Formamidase, variant (NCU02361), Neurospora crassa

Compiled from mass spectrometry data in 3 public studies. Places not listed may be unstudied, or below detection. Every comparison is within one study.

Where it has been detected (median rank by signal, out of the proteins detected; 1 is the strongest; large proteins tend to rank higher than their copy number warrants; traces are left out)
mycelium | rank 840 of 3600 (1 study)
cultured cells | rank 1500 of 3200 (2 studies, 700 to 2300)
conidia | rank 2500 of 3600 (1 study)